# DG 20:5_22:6

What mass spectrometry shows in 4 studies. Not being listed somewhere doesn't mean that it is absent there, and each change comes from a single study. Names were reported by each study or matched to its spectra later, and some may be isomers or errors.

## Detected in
- right ventricle (Ovis aries) — 2 studies
- feces (Mus musculus) — 1 study
- liver (Mus musculus) — 1 study
- brain (Mus musculus) — 1 study

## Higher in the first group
- liver of female fat-1 transgenic mice fed a high-fat diet; ethanol binge (5 g/kg, 9 h) vs saline, fat-1 mice on a high-fat diet: 3.3x (n=7)